## Glycine max SIR, Sulfite reductase [ferredoxin], chloroplastic

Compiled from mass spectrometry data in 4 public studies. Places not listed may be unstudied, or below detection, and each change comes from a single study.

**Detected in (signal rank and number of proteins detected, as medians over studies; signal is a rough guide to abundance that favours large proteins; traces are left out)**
* alternative protein food | no. 740 of 4300 (1 study)
* leaf | no. 490 of 1800 (1 study)
* seed | no. 940 of 3500 (1 study)
* tofu | no. 700 of 1300 (1 study)